# Triacylglycerol species in day-12 adult Caenorhabditis elegans after ncl-1 RNAi

Whole C. elegans were fed bacteria producing double-stranded RNA against ncl-1 or a control sequence for two generations and collected on day 12 of adulthood, an old age for the worm. NCL-1 limits nucleolar size and RNA polymerase I output, so its knockdown increases pre-rRNA synthesis and ribosome biogenesis. Triacylglycerol species were quantified by targeted LC-MS/MS.

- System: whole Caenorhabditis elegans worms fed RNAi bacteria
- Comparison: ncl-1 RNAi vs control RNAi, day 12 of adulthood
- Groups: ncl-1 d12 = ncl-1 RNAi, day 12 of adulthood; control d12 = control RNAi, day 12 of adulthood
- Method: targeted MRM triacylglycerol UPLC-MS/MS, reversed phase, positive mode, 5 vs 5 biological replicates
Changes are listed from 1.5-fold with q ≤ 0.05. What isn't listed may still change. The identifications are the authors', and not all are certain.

Of 45 compounds compared, 6 were higher and 3 lower in “ncl-1 d12” than in “control d12”.

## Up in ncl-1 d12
- TG 18:0_18:0_20:5	1.9×, 5/5 agree
- TG 18:0_18:2_20:3	1.7×, 5/5 agree
- TG 16:0_18:0_20:3	1.6×, 5/5 agree
- TG 16:0_18:2_20:3	1.6×, 5/5 agree
- TG 16:0_18:0_20:4	1.6×, 5/5 agree
- TG 16:1_16:1_18:0	1.6×, 5/5 agree

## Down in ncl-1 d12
- TG 16:0_16:1_18:2	2.3×, 5/5 agree
- TG 16:1_18:0_18:2	1.6×, 5/5 agree
- TG 16:0_16:1_16:1	1.6×, 5/5 agree

Species that rise tend to combine stearic acid with a C20 polyunsaturated chain, such as 18:0/18:0/20:5 and 16:0/18:0/20:4, while those that fall carry palmitoleic acid with palmitic or linoleic acid. Knockdown of tif-IA, which lowers rather than raises pre-rRNA synthesis, shifts several of these same species in the opposite direction at this age.